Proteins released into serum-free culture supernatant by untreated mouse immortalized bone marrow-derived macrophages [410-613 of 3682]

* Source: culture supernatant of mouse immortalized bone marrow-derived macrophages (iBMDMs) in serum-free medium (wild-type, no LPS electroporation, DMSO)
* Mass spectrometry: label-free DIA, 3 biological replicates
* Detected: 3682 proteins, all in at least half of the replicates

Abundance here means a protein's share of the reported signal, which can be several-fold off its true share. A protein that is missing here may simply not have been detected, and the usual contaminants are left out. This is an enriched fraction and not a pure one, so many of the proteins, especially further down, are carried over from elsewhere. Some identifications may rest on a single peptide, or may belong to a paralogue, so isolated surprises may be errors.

410. Copb2 (Coatomer subunit beta') [490 ppm, known location: cytoplasm and cytosol]
411. Hnrnph1 (Heterogeneous nuclear ribonucleoprotein H) [490 ppm, known location: nucleus and nucleoplasm]
412. Sdha (Succinate dehydrogenase [ubiquinone] flavoprotein subunit, mitochondrial) [480 ppm, known location: mitochondrion]
413. Mrpl19 (Large ribosomal subunit protein bL19m) [480 ppm, known location: mitochondrion]
414. Hectd1 (E3 ubiquitin-protein ligase) [480 ppm]
415. Ruvbl1 (RuvB-like 1) [480 ppm, known location: nucleus and nucleoplasm]
416. Gart (Trifunctional purine biosynthetic protein adenosine-3) [480 ppm]
417. Gusb (Beta-glucuronidase) [480 ppm, known location: lysosome and endoplasmic reticulum]
418. Zng1 (Zinc-regulated GTPase metalloprotein activator 1) [480 ppm, known location: nucleus]
419. Capzb (F-actin-capping protein subunit beta) [470 ppm]
420. Stmn1 (Stathmin) [470 ppm, known location: cytoplasm and cytoskeleton]
421. Ahcy (Adenosylhomocysteinase) [470 ppm, known location: cytoplasm and melanosome]
422. Uba1 (Ubiquitin-like modifier-activating enzyme 1) [460 ppm, known location: cytoplasm and mitochondrion]
423. Has1 (Hyaluronan synthase 1) [460 ppm, known location: membrane]
424. Strap (Serine-threonine kinase receptor-associated protein) [460 ppm, known location: cytoplasm and nucleus]
425. Sf3a1 (Splicing factor 3A subunit 1) [460 ppm, known location: nucleus]
426. Abr (Active breakpoint cluster region-related protein) [460 ppm, known location: cell projection and dendritic spine]
427. Acat1 (Acetyl-CoA acetyltransferase, mitochondrial) [450 ppm, known location: mitochondrion]
428. Sec24b (SEC24 homolog B, COPII coat complex component) [450 ppm]
429. Fkbp3 (Peptidyl-prolyl cis-trans isomerase FKBP3) [450 ppm, known location: nucleus]
430. Fdps (Farnesyl pyrophosphate synthase) [450 ppm, known location: cytoplasm]
431. Tars1 (Threonine--tRNA ligase 1, cytoplasmic) [450 ppm, known location: cytoplasm]
432. Pcmt1 (Protein-L-isoaspartate(D-aspartate) O-methyltransferase) [450 ppm, known location: cytoplasm and cytosol]
433. Tfrc (Transferrin receptor protein 1) [440 ppm, known location: cell membrane and melanosome]
434. Ecm1 (Extracellular matrix protein 1) [440 ppm, known location: secreted and extracellular space]
435. Gpnmb (Transmembrane glycoprotein NMB) [440 ppm, known location: cell membrane and melanosome membrane]
436. Eif3g (Eukaryotic translation initiation factor 3 subunit G) [440 ppm, known location: cytoplasm and nucleus]
437. Septin7 (Septin) [440 ppm]
438. Ak6 (Adenylate kinase isoenzyme 6) [440 ppm, known location: cytoplasm and nucleus]
439. Iars2 (Isoleucine--tRNA ligase, mitochondrial) [440 ppm, known location: mitochondrion]
440. Mthfd1 (C-1-tetrahydrofolate synthase, cytoplasmic) [440 ppm, known location: cytoplasm]
441. Gapvd1 (GTPase-activating protein and VPS9 domain-containing protein 1) [440 ppm, known location: membrane and endosome]
442. Arpc4 (Actin-related protein 2/3 complex subunit 4) [440 ppm, known location: cytoplasm and cytoskeleton]
443. Mat2a (S-adenosylmethionine synthase isoform type-2) [440 ppm]
444. Bzw1 (eIF5-mimic protein 2) [440 ppm]
445. Pym1 (Partner of Y14 and mago) [440 ppm, known location: cytoplasm and nucleus]
446. Aldh9a1 (4-trimethylaminobutyraldehyde dehydrogenase) [430 ppm, known location: cytoplasm and cytosol]
447. Dhfr (Dihydrofolate reductase) [430 ppm, known location: mitochondrion and cytoplasm]
448. Adss2 (Adenylosuccinate synthetase isozyme 2) [430 ppm, known location: cytoplasm and mitochondrion]
449. Eif6 (Eukaryotic translation initiation factor 6) [430 ppm, known location: cytoplasm and nucleus]
450. Prkcsh (Glucosidase 2 subunit beta) [430 ppm, known location: endoplasmic reticulum]
451. Prep (Prolyl endopeptidase) [430 ppm, known location: cytoplasm]
452. Coro1c (Coronin-1C) [430 ppm, known location: cell membrane and cell projection]
453. Snrpd2 (Small nuclear ribonucleoprotein Sm D2) [430 ppm, known location: cytoplasm and cytosol]
454. Rbbp4 (Histone-binding protein RBBP4) [430 ppm, known location: nucleus and chromosome]
455. Nfkb2 (Nuclear factor NF-kappa-B p100 subunit) [420 ppm, known location: nucleus and cytoplasm]
456. Atp6v1a (V-type proton ATPase catalytic subunit A) [420 ppm, known location: cytoplasm and cytosol]
457. Acadl (Long-chain specific acyl-CoA dehydrogenase, mitochondrial) [420 ppm, known location: mitochondrion]
458. Sec22b (Vesicle-trafficking protein SEC22b) [420 ppm, known location: endoplasmic reticulum and Golgi]
459. Isyna1 (Inositol-3-phosphate synthase 1) [420 ppm, known location: cytoplasm]
460. Ctss (Cathepsin S) [420 ppm, known location: lysosome and secreted]
461. Asl (Argininosuccinate lyase) [420 ppm]
462. Aim2 (Interferon-inducible protein AIM2) [420 ppm, known location: cytoplasm and inflammasome]
463. Nsf (Vesicle-fusing ATPase) [420 ppm, known location: cytoplasm]
464. Pdap1 (28 kDa heat- and acid-stable phosphoprotein) [410 ppm]
465. Hmgb3 (High mobility group protein B3) [410 ppm, known location: nucleus and chromosome]
466. Bub3 (Mitotic checkpoint protein BUB3) [410 ppm, known location: nucleus and chromosome]
467. Elob (Elongin-B) [410 ppm, known location: nucleus]
468. Hnrnpc (Heterogeneous nuclear ribonucleoproteins C1/C2) [410 ppm, known location: nucleus]
469. Nudc (Nuclear migration protein nudC) [410 ppm, known location: cytoplasm and cytoskeleton]
470. Chordc1 (Cysteine and histidine-rich domain-containing protein 1) [410 ppm]
471. Anxa5 (Annexin A5) [410 ppm]
472. Dbi (Acyl-CoA-binding protein) [410 ppm, known location: endoplasmic reticulum and Golgi]
473. Septin9 (Septin-9) [410 ppm, known location: cytoplasm and cytoskeleton]
474. Eif2s1 (Eukaryotic translation initiation factor 2 subunit 1) [400 ppm, known location: cytoplasm and stress granule]
475. Actr2 (Actin-related protein 2) [400 ppm, known location: cytoplasm and cytoskeleton]
476. Fyb1 (FYN-binding protein 1) [400 ppm, known location: cytoplasm and nucleus]
477. Psmb7 (Proteasome subunit beta type-7) [400 ppm, known location: cytoplasm and nucleus]
478. Mfge8 (Lactadherin) [400 ppm, known location: membrane and secreted]
479. Rac1 (Ras-related C3 botulinum toxin substrate 1) [400 ppm, known location: cell membrane and melanosome]
480. Eif3b (Eukaryotic translation initiation factor 3 subunit B) [400 ppm, known location: cytoplasm and stress granule]
481. Snrnp200 (U5 small nuclear ribonucleoprotein 200 kDa helicase) [400 ppm, known location: nucleus]
482. Abce1 (ATP-binding cassette sub-family E member 1) [400 ppm, known location: cytoplasm and mitochondrion]
483. Tpm4 (Tropomyosin alpha-4 chain) [400 ppm, known location: cytoplasm and cytoskeleton]
484. Sf3b3 (Splicing factor 3B subunit 3) [400 ppm, known location: nucleus]
485. Acp1 (Low molecular weight phosphotyrosine protein phosphatase) [400 ppm, known location: cytoplasm]
486. Gsto1 (Glutathione S-transferase omega-1) [400 ppm, known location: cytoplasm and cytosol]
487. Ube2l3 (Ubiquitin-conjugating enzyme E2 L3) [400 ppm, known location: nucleus and cytoplasm]
488. Khsrp (Far upstream element-binding protein 2) [400 ppm, known location: nucleus and cytoplasm]
489. Adsl (Adenylosuccinate lyase) [390 ppm]
490. Eif3j1 (Eukaryotic translation initiation factor 3 subunit J-A) [390 ppm, known location: cytoplasm]
491. Matr3 (Matrin-3) [390 ppm, known location: nucleus]
492. Arpc2 (Actin-related protein 2/3 complex subunit 2) [390 ppm, known location: cytoplasm and cytoskeleton]
493. Cand1 (Cullin-associated NEDD8-dissociated protein 1) [390 ppm, known location: cytoplasm and nucleus]
494. Khdrbs1 (KH domain-containing, RNA-binding, signal transduction-associated protein 1) [390 ppm, known location: nucleus and cytoplasm]
495. Eif3i (Eukaryotic translation initiation factor 3 subunit I) [390 ppm, known location: cytoplasm]
496. Esd (S-formylglutathione hydrolase) [390 ppm, known location: cytoplasm and cytoplasmic vesicle]
497. P10404 (MLV-related proviral Env polyprotein) [390 ppm, known location: virion membrane and cell membrane]
498. Hars1 (Histidine--tRNA ligase, cytoplasmic) [390 ppm, known location: cytoplasm]
499. G3bp1 (Ras GTPase-activating protein-binding protein 1) [380 ppm, known location: cytoplasm and cytosol]
500. Cdc42 (Cell division control protein 42 homolog) [380 ppm, known location: cell membrane and midbody]
501. Ppat (Amidophosphoribosyltransferase) [380 ppm]
502. Pbdc1 (Protein PBDC1) [380 ppm]
503. Pgm1 (Phosphoglucomutase-1) [380 ppm, known location: cytoplasm]
504. Ddx5 (Probable ATP-dependent RNA helicase DDX5) [380 ppm, known location: nucleus and nucleolus]
505. Septin2 (Septin-2) [380 ppm, known location: cytoplasm and cytoskeleton]
506. Hyou1 (Hypoxia up-regulated protein 1) [380 ppm, known location: endoplasmic reticulum]
507. Fabp4 (Fatty acid-binding protein, adipocyte) [380 ppm, known location: cytoplasm and nucleus]
508. Apex1 (DNA repair nuclease/redox regulator APEX1) [380 ppm, known location: nucleus and nucleolus]
509. Ampd2 (AMP deaminase 2) [380 ppm]
510. Atp5f1d (ATP synthase F(1) complex subunit delta, mitochondrial) [370 ppm, known location: mitochondrion]
511. Sh3bgrl (Adapter Sh3bgrl) [370 ppm, known location: cytoplasm and cytosol]
512. Aco2 (Aconitate hydratase, mitochondrial) [370 ppm, known location: mitochondrion]
513. Elavl1 (ELAV-like protein 1) [370 ppm, known location: cytoplasm and nucleus]
514. Smarcc1 (SWI/SNF complex subunit SMARCC1) [370 ppm, known location: nucleus and cytoplasm]
515. Myh9 (Myosin-9) [370 ppm, known location: cytoplasm and cytoskeleton]
516. Vps35 (Vacuolar protein sorting-associated protein 35) [370 ppm, known location: cytoplasm and membrane]
517. Tln1 (Talin-1) [370 ppm, known location: cell projection and ruffle membrane]
518. Mta2 (Metastasis-associated protein MTA2) [370 ppm, known location: nucleus]
519. Actn4 (Alpha-actinin-4) [370 ppm, known location: nucleus and cytoplasm]
520. Srp72 (Signal recognition particle subunit SRP72) [370 ppm]
521. Rangap1 (Ran GTPase-activating protein 1) [370 ppm, known location: cytoplasm and nucleus]
522. Pus7 (Pseudouridylate synthase 7 homolog) [370 ppm, known location: nucleus]
523. Trim28 (Transcription intermediary factor 1-beta) [360 ppm, known location: nucleus]
524. Arpc3 (Actin-related protein 2/3 complex subunit 3) [360 ppm, known location: cytoplasm and cytoskeleton]
525. Snrpd1 (Small nuclear ribonucleoprotein Sm D1) [360 ppm, known location: cytoplasm and cytosol]
526. Rrm1 (Ribonucleoside-diphosphate reductase large subunit) [360 ppm, known location: cytoplasm]
527. Alcam (CD166 antigen) [360 ppm, known location: cell membrane and cell projection]
528. Psmb3 (Proteasome subunit beta type-3) [360 ppm, known location: cytoplasm and nucleus]
529. Cbx3 (Chromobox protein homolog 3) [360 ppm, known location: nucleus]
530. Ddx3x (ATP-dependent RNA helicase DDX3X) [360 ppm, known location: cell membrane and nucleus]
531. Trnau1ap (tRNA selenocysteine 1-associated protein 1) [360 ppm, known location: nucleus and cytoplasm]
532. Serpine1 (Plasminogen activator inhibitor 1) [350 ppm]
533. Lmnb1 (Lamin-B1) [350 ppm, known location: nucleus]
534. Glul (Glutamine synthetase) [350 ppm, known location: cytoplasm and cytosol]
535. Ccl9 (C-C motif chemokine 9) [350 ppm, known location: secreted]
536. Hk2 (Hexokinase-2) [350 ppm, known location: mitochondrion and cytoplasm]
537. Ppp2r5a (Serine/threonine-protein phosphatase 2A 56 kDa regulatory subunit alpha isoform) [350 ppm, known location: cytoplasm and nucleus]
538. Mars2 (Methionine--tRNA ligase, mitochondrial) [350 ppm, known location: mitochondrion]
539. Acaca (Acetyl-CoA carboxylase 1) [350 ppm, known location: cytoplasm and cytosol]
540. Eif4e (Eukaryotic translation initiation factor 4E) [350 ppm, known location: cytoplasm and p-body]
541. Prdx3 (Thioredoxin-dependent peroxide reductase, mitochondrial) [350 ppm, known location: mitochondrion and cytoplasm]
542. Gsr (Glutathione reductase, mitochondrial) [350 ppm, known location: mitochondrion and cytoplasm]
543. Lap3 (Cytosol aminopeptidase) [350 ppm, known location: cytoplasm]
544. Clic1 (Chloride intracellular channel protein 1) [340 ppm, known location: nucleus and cytoplasm]
545. Ftl1 (Ferritin) [340 ppm]
546. Dars1 (Aspartate--tRNA ligase, cytoplasmic) [340 ppm, known location: cytoplasm]
547. Pfdn2 (Prefoldin subunit 2) [340 ppm, known location: nucleus and cytoplasm]
548. Eif2s3x (Eukaryotic translation initiation factor 2 subunit 3, X-linked) [340 ppm, known location: cytoplasm and cytosol]
549. Top2a (DNA topoisomerase 2-alpha) [340 ppm, known location: cytoplasm and nucleus]
550. Rnh1 (Ribonuclease inhibitor) [340 ppm, known location: cytoplasm and nucleus]
551. Swap70 (Switch-associated protein 70) [340 ppm, known location: cytoplasm and cell membrane]
552. Ganab (Neutral alpha-glucosidase AB) [340 ppm, known location: endoplasmic reticulum and Golgi]
553. Vars1 (Valine--tRNA ligase) [340 ppm]
554. Glrx3 (Glutaredoxin-3) [340 ppm, known location: cytoplasm and cytosol]
555. Grn (Progranulin) [340 ppm, known location: secreted and lysosome]
556. Psmc6 (26S proteasome regulatory subunit 10B) [340 ppm, known location: cytoplasm and nucleus]
557. Tgm2 (Protein-glutamine gamma-glutamyltransferase 2) [330 ppm, known location: cytoplasm and cytosol]
558. Serpinb6 (Serpin B6) [330 ppm, known location: cytoplasm]
559. Blvra (Biliverdin reductase A) [330 ppm, known location: cytoplasm and cytosol]
560. Nsfl1c (NSFL1 cofactor p47) [330 ppm, known location: nucleus and Golgi]
561. Gsn (Gelsolin) [330 ppm, known location: cytoplasm and cytoskeleton]
562. Ube2i (SUMO-conjugating enzyme UBC9) [330 ppm, known location: nucleus and cytoplasm]
563. Smu1 (WD40 repeat-containing protein SMU1) [330 ppm, known location: cytoplasm and nucleus]
564. Asns (Asparagine synthetase [glutamine-hydrolyzing]) [330 ppm]
565. Cops6 (COP9 signalosome complex subunit 6) [330 ppm, known location: cytoplasm and nucleus]
566. Ecpas (Proteasome adapter and scaffold protein ECM29) [330 ppm, known location: endoplasmic reticulum and endosome]
567. Ap2a1 (AP-2 complex subunit alpha-1) [330 ppm, known location: cell membrane and membrane]
568. Rps27l (Small ribosomal subunit protein eS27-like) [330 ppm]
569. Oga (Protein O-GlcNAcase) [330 ppm, known location: cytoplasm and nucleus]
570. Creg1 (Protein CREG1) [330 ppm, known location: secreted]
571. Prps2 (Ribose-phosphate pyrophosphokinase 2) [330 ppm]
572. H2-K1 (H-2 class I histocompatibility antigen, K-B alpha chain) [330 ppm, known location: membrane]
573. Wdr77 (Methylosome protein WDR77) [320 ppm, known location: nucleus and cytoplasm]
574. Ube2d3 (Ubiquitin-conjugating enzyme E2 D3) [320 ppm, known location: cell membrane and endosome membrane]
575. Dpysl2 (Dihydropyrimidinase-related protein 2) [320 ppm, known location: cytoplasm and cytosol]
576. Fh (Fumarate hydratase, mitochondrial) [320 ppm, known location: mitochondrion and cytoplasm]
577. Hmgn2 (Non-histone chromosomal protein HMG-17) [320 ppm, known location: nucleus and cytoplasm]
578. Qtrt1 (Queuine tRNA-ribosyltransferase catalytic subunit 1) [320 ppm, known location: cytoplasm and mitochondrion]
579. Ero1a (ERO1-like protein alpha) [320 ppm, known location: endoplasmic reticulum and Golgi]
580. Ptbp3 (Polypyrimidine tract-binding protein 3) [320 ppm]
581. Tcof1 (Treacle protein) [320 ppm, known location: nucleus and nucleolus]
582. Psmc1 (26S proteasome regulatory subunit 4) [320 ppm, known location: cytoplasm and nucleus]
583. Pitrm1 (Presequence protease, mitochondrial) [320 ppm, known location: mitochondrion]
584. Fus (RNA-binding protein FUS) [320 ppm, known location: nucleus]
585. Ythdf2 (YTH domain-containing family protein 2) [320 ppm, known location: cytoplasm and cytosol]
586. Igf2bp3 (Insulin-like growth factor 2 mRNA-binding protein 3) [320 ppm, known location: nucleus and cytoplasm]
587. Ipo5 (Importin-5) [310 ppm, known location: cytoplasm and nucleus]
588. Upf1 (Regulator of nonsense transcripts 1) [310 ppm, known location: cytoplasm and p-body]
589. Eif3f (Eukaryotic translation initiation factor 3 subunit F) [310 ppm, known location: cytoplasm]
590. Ifi30 (Gamma-interferon-inducible lysosomal thiol reductase) [310 ppm, known location: secreted and lysosome]
591. Ipo7 (Importin-7) [310 ppm, known location: cytoplasm and nucleus]
592. Gbe1 (1,4-alpha-glucan-branching enzyme) [310 ppm]
593. H2aj/H2ac4/H2ac6/… (Histone H2A.J) [310 ppm, known location: nucleus and chromosome]
594. Nars1 (Asparagine--tRNA ligase, cytoplasmic) [310 ppm, known location: cytoplasm]
595. Snrpg (Small nuclear ribonucleoprotein G) [310 ppm, known location: cytoplasm and cytosol]
596. Tsnax (Translin-associated protein X) [310 ppm, known location: cytoplasm and perinuclear region]
597. Srsf6 (Serine/arginine-rich splicing factor 6) [310 ppm, known location: nucleus]
598. Lyn (Tyrosine-protein kinase Lyn) [310 ppm, known location: cell membrane and nucleus]
599. Cep55 (Centrosomal protein of 55 kDa) [310 ppm, known location: cytoplasm and cytoskeleton]
600. Alyref (THO complex subunit 4) [300 ppm, known location: nucleus and cytoplasm]
601. Galns (N-acetylgalactosamine-6-sulfatase) [300 ppm, known location: lysosome]
602. Grb2 (Growth factor receptor-bound protein 2) [300 ppm, known location: nucleus and cytoplasm]
603. Ctps1 (CTP synthase 1) [300 ppm, known location: cytoplasm and cytosol]
604. Erp29 (Endoplasmic reticulum resident protein 29) [300 ppm, known location: endoplasmic reticulum and melanosome]
605. Mup18/Mup6/Mup11 (Major urinary protein 18) [300 ppm, known location: secreted]
606. Adk (Adenosine kinase) [300 ppm, known location: nucleus and cytoplasm]
607. Fbl (rRNA 2'-O-methyltransferase fibrillarin) [300 ppm, known location: nucleus and nucleolus]
608. Clu (Clusterin) [300 ppm, known location: secreted and nucleus]
609. Cltb (Clathrin light chain B) [300 ppm, known location: cytoplasmic vesicle membrane and membrane]
610. Rfk (Riboflavin kinase) [300 ppm, known location: cytoplasm]
611. Cdc37 (Hsp90 co-chaperone Cdc37) [300 ppm, known location: cytoplasm]
612. Gnai2 (Guanine nucleotide-binding protein G(i) subunit alpha-2) [300 ppm, known location: cytoplasm and cytoskeleton]
613. Pdcd6ip (Programmed cell death 6-interacting protein) [300 ppm, known location: cytoplasm and cytosol]